# Proteome of PLD3 knockout versus wild-type human HMC3 microglial cells

PLD3 was knocked out in the human microglial line HMC3, and whole-cell proteomes were compared with the parental cells. PLD3 is a lysosomal 5'-3' exonuclease that this study proposes also synthesizes S,S-bis(monoacylglycero)phosphate (BMP), a lysosomal lipid that helps enzymes degrade gangliosides and other glycolipids. The study asked whether losing PLD3 alters proteins of glycolipid metabolism.

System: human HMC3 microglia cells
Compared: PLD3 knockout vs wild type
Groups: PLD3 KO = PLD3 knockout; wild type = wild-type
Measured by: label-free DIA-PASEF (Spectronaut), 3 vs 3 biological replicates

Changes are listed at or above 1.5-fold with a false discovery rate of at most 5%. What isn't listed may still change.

Of 8144 proteins compared, 30 were higher and 55 lower in “PLD3 KO” than in “wild type”.

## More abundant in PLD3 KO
gene	accession	name	factor	same direction in
GREM1	O60565	Gremlin-1	4.3×	3/3
NTNG1	Q9Y2I2	Netrin-G1	2.9×	3/3
FABP3	P05413	Fatty acid-binding protein, heart	2.9×	3/3
F3	P13726	Tissue factor	2.8×	3/3
GBP3	Q9H0R5	Guanylate-binding protein 3	2.5×	3/3
UNC13D	Q70J99	Protein unc-13 homolog D	2.2×	3/3
S100A1	P23297	Protein S100-A1	2.1×	3/3
CADM4	Q8NFZ8	Cell adhesion molecule 4	2×	3/3
COL12A1	Q99715	Collagen alpha-1(XII) chain	1.9×	3/3
CPA4	Q9UI42	Carboxypeptidase A4	1.9×	3/3
MSLN	Q13421	Mesothelin	1.9×	3/3
TXNIP	Q9H3M7	Thioredoxin-interacting protein	1.9×	3/3
CDKN1C	P49918	Cyclin-dependent kinase inhibitor 1C	1.8×	3/3
SEC61G	P60059	Protein transport protein Sec61 subunit gamma	1.8×	3/3
PDCD6	O75340	Programmed cell death protein 6	1.8×	3/3
IFRD1	O00458	Interferon-related developmental regulator 1	1.7×	3/3
MCL1	Q07820	Induced myeloid leukemia cell differentiation protein Mcl-1	1.7×	3/3
HIGD2A	Q9BW72	HIG1 domain family member 2A, mitochondrial	1.7×	3/3
SFN	P31947	14-3-3 protein sigma	1.6×	3/3
SBNO2	Q9Y2G9	Protein strawberry notch homolog 2	1.6×	3/3
KCTD12	Q96CX2	BTB/POZ domain-containing protein KCTD12	1.6×	3/3
STMN3	Q9NZ72	Stathmin-3	1.6×	3/3
KIAA0586	Q9BVV6	Protein TALPID3	1.6×	3/3
CASP4	P49662	Caspase-4	1.6×	3/3
CCNDBP1	O95273	Cyclin-D1-binding protein 1	1.6×	3/3
SLC35F6	Q8N357	Solute carrier family 35 member F6	1.5×	3/3
ADAT2	Q7Z6V5	tRNA-specific adenosine deaminase 2	1.5×	3/3
HFE	Q30201	Hereditary hemochromatosis protein	1.5×	3/3
SERPINE1	P05121	Plasminogen activator inhibitor 1	1.5×	3/3
CERK	Q8TCT0	Ceramide kinase	1.5×	3/3

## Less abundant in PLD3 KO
gene name	accession	protein name	factor	same direction in
NAPRT	Q6XQN6	Nicotinate phosphoribosyltransferase	12×	2/2
PNMA2	Q9UL42	Paraneoplastic antigen Ma2	3.6×	3/3
GPC4	O75487	Glypican-4	3×	3/3
SLFN13	Q68D06	Schlafen family member 13	2.4×	3/3
MX1	P20591	Interferon-induced GTP-binding protein Mx1	2.3×	3/3
PTGFRN	Q9P2B2	Prostaglandin F2 receptor negative regulator	2.2×	3/3
VCAN	P13611	Versican core protein	2.1×	3/3
MSI1	O43347	RNA-binding protein Musashi homolog 1	2.1×	3/3
EFHD1	Q9BUP0	EF-hand domain-containing protein D1	2×	3/3
HOGA1	Q86XE5	4-hydroxy-2-oxoglutarate aldolase, mitochondrial	2×	3/3
CLIC6	Q96NY7	Chloride intracellular channel protein 6	2×	3/3
PDLIM3	Q53GG5	PDZ and LIM domain protein 3	2×	3/3
HNRPU	Q7Z4Q5	Heterogeneous nuclear ribonucleoprotein U (Scaffold attachment factor A), isoform CRA_a	1.9×	3/3
NT5E	P21589	5'-nucleotidase	1.9×	3/3
SDC2	P34741	Syndecan-2	1.9×	3/3
SORBS1	Q9BX66	Sorbin and SH3 domain-containing protein 1	1.9×	3/3
DAB2IP	Q5VWQ8	Disabled homolog 2-interacting protein	1.9×	3/3
FARP1	Q9Y4F1	FERM, ARHGEF and pleckstrin domain-containing protein 1	1.8×	3/3
JUP	P14923	Junction plakoglobin	1.8×	3/3
ABLIM1	O14639	Actin-binding LIM protein 1	1.7×	3/3
COL18A1	P39060	Collagen alpha-1(XVIII) chain	1.7×	3/3
SORL1	A0A024R3H2	Sortilin-related receptor	1.7×	3/3
KCTD14	Q9BQ13	BTB/POZ domain-containing protein KCTD14	1.7×	3/3
DSP	P15924	Desmoplakin	1.7×	3/3
CORO2A	Q92828	Coronin-2A	1.7×	3/3
HSPG2	A0A024RAB6	Heparan sulfate proteoglycan 2 (Perlecan), isoform CRA_b	1.7×	3/3
COL4A2	P08572	Collagen alpha-2(IV) chain	1.7×	3/3
TINAGL1	Q9GZM7	Tubulointerstitial nephritis antigen-like	1.7×	3/3
NDUFAF6	Q330K2	NADH dehydrogenase (ubiquinone) complex I, assembly factor 6	1.6×	3/3
ADD3	Q9UEY8	Gamma-adducin	1.6×	3/3
PCCB	P05166	Propionyl-CoA carboxylase beta chain, mitochondrial	1.6×	3/3
ALDH2	P05091	Aldehyde dehydrogenase, mitochondrial	1.6×	3/3
MAMDC2	Q7Z304	MAM domain-containing protein 2	1.6×	3/3
CNRIP1	Q96F85	CB1 cannabinoid receptor-interacting protein 1	1.6×	3/3
HMGN5	P82970	High mobility group nucleosome-binding domain-containing protein 5	1.6×	3/3
CDH13	P55290	Cadherin-13	1.6×	3/3
MGMT	P16455	Methylated-DNA--protein-cysteine methyltransferase	1.6×	3/3
BRD3	Q15059	Bromodomain-containing protein 3	1.6×	3/3
FN1	P02751	Fibronectin	1.6×	3/3
FBLN1	P23142	Fibulin-1	1.6×	3/3
PDCD4	Q53EL6	Programmed cell death protein 4	1.6×	3/3
GSDMD	P57764	Gasdermin-D	1.6×	3/3
GOT2	P00505	Aspartate aminotransferase, mitochondrial	1.6×	3/3
PHF20L1	A8MW92	PHD finger protein 20-like protein 1	1.6×	3/3
GMDS	O60547	GDP-mannose 4,6 dehydratase	1.6×	3/3
MYEF2	Q9P2K5	Myelin expression factor 2	1.6×	3/3
GLUD1	P00367	Glutamate dehydrogenase 1, mitochondrial	1.5×	3/3
FBLN2	P98095	Fibulin-2	1.5×	3/3
PALM	O75781	Paralemmin-1	1.5×	3/3
TNKS	O95271	Poly [ADP-ribose] polymerase tankyrase-1	1.5×	3/3
AASS	Q9UDR5	Alpha-aminoadipic semialdehyde synthase, mitochondrial	1.5×	3/3
COBLL1	Q53SF7	Cordon-bleu protein-like 1	1.5×	3/3
B4DXP9	B4DXP9	cDNA FLJ52800, highly similar to Alpha-centractin	1.5×	3/3

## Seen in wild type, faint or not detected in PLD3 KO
gene	accession	protein name	replicates detected
PTGS1	P23219	Prostaglandin G/H synthase 1	3/3
PLD3	Q8IV08	5'-3' exonuclease PLD3	3/3

PLD3 itself was not detected in the knockout, confirming the edit, and prostaglandin synthase PTGS1 was also not detected. Several extracellular matrix and basement membrane proteins are lower (versican, perlecan, collagens IV and XVIII), as are the cell-surface proteoglycans glypican-4 and syndecan-2, and NAD salvage enzyme NAPRT drops sharply. The three replicates per group are repeat cultures of one knockout line and one parental line, so some differences may reflect clonal variation rather than loss of PLD3.